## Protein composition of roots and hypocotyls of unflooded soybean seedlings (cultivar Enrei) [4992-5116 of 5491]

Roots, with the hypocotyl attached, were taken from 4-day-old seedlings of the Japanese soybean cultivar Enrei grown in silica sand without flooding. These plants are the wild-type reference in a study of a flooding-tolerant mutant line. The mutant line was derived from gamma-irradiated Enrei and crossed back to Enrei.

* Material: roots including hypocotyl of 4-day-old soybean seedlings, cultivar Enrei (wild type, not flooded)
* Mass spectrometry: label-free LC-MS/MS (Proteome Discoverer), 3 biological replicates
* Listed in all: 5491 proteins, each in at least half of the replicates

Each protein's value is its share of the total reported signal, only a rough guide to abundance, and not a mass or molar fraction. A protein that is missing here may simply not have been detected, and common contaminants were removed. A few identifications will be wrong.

{"Rank": 4992, "Gene name": "LOC100819415", "Name": "K Homology domain-containing protein", "Amount (ppm)": 2.2}
{"Rank": 4993, "Gene name": "LOC100785289", "Name": "RING-type domain-containing protein", "Amount (ppm)": 2.2}
{"Rank": 4994, "Gene name": "LOC100796830", "Name": "AT-hook motif nuclear-localized protein", "Amount (ppm)": 2.2}
{"Rank": 4995, "Gene name": "HAL3A", "Name": "Phosphopantothenoylcysteine decarboxylase HAL3a", "Amount (ppm)": 2.2}
{"Rank": 4996, "Gene name": "GLYMA_01G212000", "Name": "CAF17 C-terminal domain-containing protein", "Amount (ppm)": 2.2}
{"Rank": 4997, "Gene name": "GLYMA_08G112500", "Name": "DUF538 family protein", "Amount (ppm)": 2.2}
{"Rank": 4998, "Gene name": "LOC100818464", "Name": "At4g15545-like C-terminal domain-containing protein", "Amount (ppm)": 2.2}
{"Rank": 4999, "Gene name": "C6TD59", "Name": "ABC transporter domain-containing protein", "Amount (ppm)": 2.2}
{"Rank": 5000, "Gene name": "GLYMA_02G311300", "Name": "EF-hand domain-containing protein", "Amount (ppm)": 2.2}
{"Rank": 5001, "Gene name": "LOC100786274", "Name": "O-fucosyltransferase family protein", "Amount (ppm)": 2.2}
{"Rank": 5002, "Gene name": "LOC100809432", "Name": "Leucine zipper-EF-hand-containing transmembrane protein 1", "Amount (ppm)": 2.2}
{"Rank": 5003, "Gene name": "GLYMA_10G014900", "Name": "CTP synthase", "Amount (ppm)": 2.2}
{"Rank": 5004, "Gene name": "LOC100809674", "Name": "Sucrose synthase", "Amount (ppm)": 2.2}
{"Rank": 5005, "Gene name": "LOC100775719", "Name": "Glycosyltransferase", "Amount (ppm)": 2.2}
{"Rank": 5006, "Gene name": "LOC100811758", "Name": "Foie-gras_1 domain-containing protein", "Amount (ppm)": 2.2}
{"Rank": 5007, "Gene name": "LOC100803110", "Name": "U2A'/phosphoprotein 32 family A C-terminal domain-containing protein", "Amount (ppm)": 2.2}
{"Rank": 5008, "Gene name": "LOC100787363", "Name": "Aminoacyl-tRNA synthetase class II (D/K/N) domain-containing protein", "Amount (ppm)": 2.2}
{"Rank": 5009, "Gene name": "LOC100806475", "Name": "Mannosyl-glycoprotein endo-beta-N-acetylglucosaminidase", "Amount (ppm)": 2.2}
{"Rank": 5010, "Gene name": "GLYMA_10G123100", "Name": "AMMECR1 domain-containing protein", "Amount (ppm)": 2.2}
{"Rank": 5011, "Gene name": "GLYMA_17G015400", "Name": "Cytochrome P450 77A3", "Amount (ppm)": 2.2}
{"Rank": 5012, "Gene name": "LOC100790851", "Name": "ELYS domain-containing protein", "Amount (ppm)": 2.2}
{"Rank": 5013, "Gene name": "LOC100500268", "Name": "UBC core domain-containing protein", "Amount (ppm)": 2.2}
{"Rank": 5014, "Gene name": "LOC100811003", "Name": "Heat shock 70 kDa protein, mitochondrial", "Amount (ppm)": 2.2}
{"Rank": 5015, "Gene name": "LOC100815429", "Name": "Protein GPR107", "Amount (ppm)": 2.2}
{"Rank": 5016, "Gene name": "LOC100792691", "Name": "Calcium-transporting ATPase", "Amount (ppm)": 2.2}
{"Rank": 5017, "Gene name": "LOC100781114", "Name": "Brix domain-containing protein", "Amount (ppm)": 2.2}
{"Rank": 5018, "Gene name": "LOC102666514", "Name": "SHSP domain-containing protein", "Amount (ppm)": 2.2}
{"Rank": 5019, "Gene name": "LOC100793565", "Name": "Protein kinase domain-containing protein", "Amount (ppm)": 2.2}
{"Rank": 5020, "Gene name": "LOC100778458", "Name": "AUGMIN subunit 7", "Amount (ppm)": 2.2}
{"Rank": 5021, "Gene name": "LOC100786423", "Name": "Late embryogenesis abundant protein At5g17165-like", "Amount (ppm)": 2.2}
{"Rank": 5022, "Gene name": "LOC100803184", "Name": "Stress up-regulated Nod 19 protein", "Amount (ppm)": 2.2}
{"Rank": 5023, "Gene name": "LOC100790282", "Name": "CTLH domain-containing protein", "Amount (ppm)": 2.2}
{"Rank": 5024, "Gene name": "LOC100818299", "Name": "C3HC-type domain-containing protein", "Amount (ppm)": 2.2}
{"Rank": 5025, "Gene name": "LOC100793395", "Name": "Methyltransferase PMT26", "Amount (ppm)": 2.2}
{"Rank": 5026, "Gene name": "LOC100790179", "Name": "Uncharacterized protein", "Amount (ppm)": 2.1}
{"Rank": 5027, "Gene name": "LOC100781571", "Name": "Plant intracellular Ras-group-related LRR protein 6", "Amount (ppm)": 2.1}
{"Rank": 5028, "Gene name": "C6TA73", "Name": "RRM domain-containing protein", "Amount (ppm)": 2.1}
{"Rank": 5029, "Gene name": "LOC100795565", "Name": "Uncharacterized protein", "Amount (ppm)": 2.1}
{"Rank": 5030, "Gene name": "LOC100305558", "Name": "Peptide-methionine (R)-S-oxide reductase", "Amount (ppm)": 2.1}
{"Rank": 5031, "Gene name": "LOC100527768", "Name": "Histone H2A", "Amount (ppm)": 2.1}
{"Rank": 5032, "Gene name": "LOC100778935", "Name": "Uncharacterized protein", "Amount (ppm)": 2.1}
{"Rank": 5033, "Gene name": "LOC100798486", "Name": "Aldo_ket_red domain-containing protein", "Amount (ppm)": 2.1}
{"Rank": 5034, "Gene name": "LOC100778287", "Name": "CULLIN_2 domain-containing protein", "Amount (ppm)": 2.1}
{"Rank": 5035, "Gene name": "C6TKM6", "Name": "Uncharacterized protein", "Amount (ppm)": 2.1}
{"Rank": 5036, "Gene name": "LOC100793480", "Name": "PCI domain-containing protein", "Amount (ppm)": 2.1}
{"Rank": 5037, "Gene name": "LOC100794511", "Name": "Annexin", "Amount (ppm)": 2.1}
{"Rank": 5038, "Gene name": "LOC100814483", "Name": "DUF1394 domain-containing protein", "Amount (ppm)": 2.1}
{"Rank": 5039, "Gene name": "GLYMA_02G109400", "Name": "Endosulphine", "Amount (ppm)": 2.1}
{"Rank": 5040, "Gene name": "LOC100814484", "Name": "RRM domain-containing protein", "Amount (ppm)": 2.1}
{"Rank": 5041, "Gene name": "GLYMA_10G128200", "Name": "Phosphofructokinase domain-containing protein", "Amount (ppm)": 2.1}
{"Rank": 5042, "Gene name": "C6SZ43", "Name": "Trafficking protein particle complex subunit", "Amount (ppm)": 2.1}
{"Rank": 5043, "Gene name": "LOC100820015", "Name": "(1->3)-beta-glucan endohydrolase", "Amount (ppm)": 2.1}
{"Rank": 5044, "Gene name": "LOC100790998", "Name": "Thaumatin-like protein", "Amount (ppm)": 2.1}
{"Rank": 5045, "Gene name": "LOC100775958", "Name": "Exocyst subunit Exo70 family protein", "Amount (ppm)": 2.1}
{"Rank": 5046, "Gene name": "LOC100798144", "Name": "Peroxidase", "Amount (ppm)": 2.1}
{"Rank": 5047, "Gene name": "LOC100798275", "Name": "Prolycopene isomerase", "Amount (ppm)": 2.1}
{"Rank": 5048, "Gene name": "A0A024BT07", "Name": "Acyl-[acyl-carrier-protein] desaturase", "Amount (ppm)": 2.1}
{"Rank": 5049, "Gene name": "LOC100779617", "Name": "Protein kinase domain-containing protein", "Amount (ppm)": 2.1}
{"Rank": 5050, "Gene name": "LOC100814261", "Name": "Subtilisin-like protease", "Amount (ppm)": 2.1}
{"Rank": 5051, "Gene name": "LOC100817661", "Name": "Protein VACUOLELESS1", "Amount (ppm)": 2.1}
{"Rank": 5052, "Gene name": "GLYMA_19G126000", "Name": "Uncharacterized protein", "Amount (ppm)": 2.1}
{"Rank": 5053, "Gene name": "LOC100170753", "Name": "Peroxisomal 3-hydroxyacyl-CoA dehydrogenase-like protein", "Amount (ppm)": 2.1}
{"Rank": 5054, "Gene name": "GLYMA_15G083300", "Name": "TOG domain-containing protein", "Amount (ppm)": 2}
{"Rank": 5055, "Gene name": "LOC100814352", "Name": "WBb225L1.10 protein", "Amount (ppm)": 2}
{"Rank": 5056, "Gene name": "LOC100804062", "Name": "NEDD8 ultimate buster 1", "Amount (ppm)": 2}
{"Rank": 5057, "Gene name": "LOC100791067", "Name": "AUGMIN subunit 5", "Amount (ppm)": 2}
{"Rank": 5058, "Gene name": "C6TE68", "Name": "glutathione transferase", "Amount (ppm)": 2}
{"Rank": 5059, "Gene name": "GLYMA_01G223200", "Name": "non-specific serine/threonine protein kinase", "Amount (ppm)": 2}
{"Rank": 5060, "Gene name": "GLYMA_07G164600", "Name": "Auxin efflux carrier component", "Amount (ppm)": 2}
{"Rank": 5061, "Gene name": "gGmpm9", "Name": "Maturation protein", "Amount (ppm)": 2}
{"Rank": 5062, "Gene name": "GLYMA_11G221800", "Name": "SEC7 domain-containing protein", "Amount (ppm)": 2}
{"Rank": 5063, "Gene name": "LOC100306082", "Name": "ALOG domain-containing protein", "Amount (ppm)": 2}
{"Rank": 5064, "Gene name": "PM24", "Name": "Seed maturation protein PM24", "Amount (ppm)": 2}
{"Rank": 5065, "Gene name": "GLYMA_02G128900", "Name": "Importin N-terminal domain-containing protein", "Amount (ppm)": 2}
{"Rank": 5066, "Gene name": "LOC100818799", "Name": "3-ketoacyl-CoA synthase", "Amount (ppm)": 1.9}
{"Rank": 5067, "Gene name": "LOC100790369", "Name": "Cell division cycle 5-like protein", "Amount (ppm)": 1.9}
{"Rank": 5068, "Gene name": "GmATG8i", "Name": "Autophagy-related protein", "Amount (ppm)": 1.9}
{"Rank": 5069, "Gene name": "GLYMA_08G230600", "Name": "BURP domain-containing protein", "Amount (ppm)": 1.9}
{"Rank": 5070, "Gene name": "LOC100812665", "Name": "RRM domain-containing protein", "Amount (ppm)": 1.9}
{"Rank": 5071, "Gene name": "LOC100796864", "Name": "C2 domain-containing protein", "Amount (ppm)": 1.9}
{"Rank": 5072, "Gene name": "LOC100306208", "Name": "Golgi apparatus membrane protein TVP15", "Amount (ppm)": 1.9}
{"Rank": 5073, "Gene name": "LOC100793394", "Name": "COP9 signalosome complex subunit 4", "Amount (ppm)": 1.9}
{"Rank": 5074, "Gene name": "LOC100817746", "Name": "Ribosomal_L18_c domain-containing protein", "Amount (ppm)": 1.9}
{"Rank": 5075, "Gene name": "C6TCY8", "Name": "Allene-oxide cyclase", "Amount (ppm)": 1.9}
{"Rank": 5076, "Gene name": "LOC100817761", "Name": "RNA helicase", "Amount (ppm)": 1.9}
{"Rank": 5077, "Gene name": "LOC100819549", "Name": "Actin-related protein 4", "Amount (ppm)": 1.9}
{"Rank": 5078, "Gene name": "LOC100802570", "Name": "Uncharacterized protein", "Amount (ppm)": 1.9}
{"Rank": 5079, "Gene name": "LOC100789047", "Name": "Mechanosensitive ion channel MscS domain-containing protein", "Amount (ppm)": 1.9}
{"Rank": 5080, "Gene name": "LOC547624", "Name": "Myb-like domain-containing protein", "Amount (ppm)": 1.9}
{"Rank": 5081, "Gene name": "LOC100301884", "Name": "Starch synthase IIa-2", "Amount (ppm)": 1.9}
{"Rank": 5082, "Gene name": "LOC100779844", "Name": "Sec3-PIP2_bind domain-containing protein", "Amount (ppm)": 1.9}
{"Rank": 5083, "Gene name": "GLYMA_05G041000", "Name": "RNA helicase", "Amount (ppm)": 1.9}
{"Rank": 5084, "Gene name": "LOC100782491", "Name": "LsmAD domain-containing protein", "Amount (ppm)": 1.9}
{"Rank": 5085, "Gene name": "LOC100785066", "Name": "Actin-related protein 4", "Amount (ppm)": 1.9}
{"Rank": 5086, "Gene name": "LOC100813443", "Name": "Importin N-terminal domain-containing protein", "Amount (ppm)": 1.9}
{"Rank": 5087, "Gene name": "GLYMA_16G051200", "Name": "Hydrolase_4 domain-containing protein", "Amount (ppm)": 1.9}
{"Rank": 5088, "Gene name": "LOC100527089", "Name": "UBC core domain-containing protein", "Amount (ppm)": 1.9}
{"Rank": 5089, "Gene name": "LOC100792837", "Name": "Importin N-terminal domain-containing protein", "Amount (ppm)": 1.9}
{"Rank": 5090, "Gene name": "LOC100820620", "Name": "Peroxidase", "Amount (ppm)": 1.9}
{"Rank": 5091, "Gene name": "LOC100783736", "Name": "Acyl-activating enzyme 5, peroxisomal", "Amount (ppm)": 1.9}
{"Rank": 5092, "Gene name": "LOC100306458", "Name": "SKP1-like protein", "Amount (ppm)": 1.8}
{"Rank": 5093, "Gene name": "LOC100500518", "Name": "AAI domain-containing protein", "Amount (ppm)": 1.8}
{"Rank": 5094, "Gene name": "C6THJ2", "Name": "RRM domain-containing protein", "Amount (ppm)": 1.8}
{"Rank": 5095, "Gene name": "LOC100791498", "Name": "Protein kinase domain-containing protein", "Amount (ppm)": 1.8}
{"Rank": 5096, "Gene name": "LOC100799026", "Name": "60S ribosomal export protein NMD3", "Amount (ppm)": 1.8}
{"Rank": 5097, "Gene name": "LOC100802876", "Name": "Bacterial surface antigen (D15) domain-containing protein", "Amount (ppm)": 1.8}
{"Rank": 5098, "Gene name": "GLYMA_09G203500", "Name": "Phosphoenolpyruvate carboxykinase (ATP)", "Amount (ppm)": 1.8}
{"Rank": 5099, "Gene name": "GLYMA_01G208600", "Name": "Agenet domain-containing protein", "Amount (ppm)": 1.8}
{"Rank": 5100, "Gene name": "LOC100805551", "Name": "Glycosyltransferase STELLO1", "Amount (ppm)": 1.8}
{"Rank": 5101, "Gene name": "PM41", "Name": "Seed maturation protein PM41", "Amount (ppm)": 1.8}
{"Rank": 5102, "Gene name": "LOC100809783", "Name": "Aminotran_1_2 domain-containing protein", "Amount (ppm)": 1.8}
{"Rank": 5103, "Gene name": "GLYMA_05G243500", "Name": "Sialyltransferase-like protein", "Amount (ppm)": 1.8}
{"Rank": 5104, "Gene name": "LOC100789796", "Name": "Arf-GAP domain-containing protein", "Amount (ppm)": 1.8}
{"Rank": 5105, "Gene name": "LOC100781455", "Name": "Protein kinase domain-containing protein", "Amount (ppm)": 1.8}
{"Rank": 5106, "Gene name": "LOC100820482", "Name": "Condensin complex subunit 1", "Amount (ppm)": 1.8}
{"Rank": 5107, "Gene name": "pGmPM18", "Name": "35 kDa seed maturation protein", "Amount (ppm)": 1.8}
{"Rank": 5108, "Gene name": "LOC100781622", "Name": "Proteasome activator subunit 4", "Amount (ppm)": 1.8}
{"Rank": 5109, "Gene name": "LOC100808294", "Name": "Root cap", "Amount (ppm)": 1.8}
{"Rank": 5110, "Gene name": "LOC100801044", "Name": "Translation initiation factor eIF2B subunit beta", "Amount (ppm)": 1.8}
{"Rank": 5111, "Gene name": "C6TEQ7", "Name": "Lipase_GDSL domain-containing protein", "Amount (ppm)": 1.8}
{"Rank": 5112, "Gene name": "LOC100811767", "Name": "Calcineurin B-like protein", "Amount (ppm)": 1.8}
{"Rank": 5113, "Gene name": "Pti1b", "Name": "Pti1 kinase-like protein", "Amount (ppm)": 1.8}
{"Rank": 5114, "Gene name": "LOC100786835", "Name": "DM2 domain-containing protein", "Amount (ppm)": 1.8}
{"Rank": 5115, "Gene name": "LOC100812377", "Name": "AIR carboxylase", "Amount (ppm)": 1.8}
{"Rank": 5116, "Gene name": "LOC100810796", "Name": "Rhodanese domain-containing protein", "Amount (ppm)": 1.7}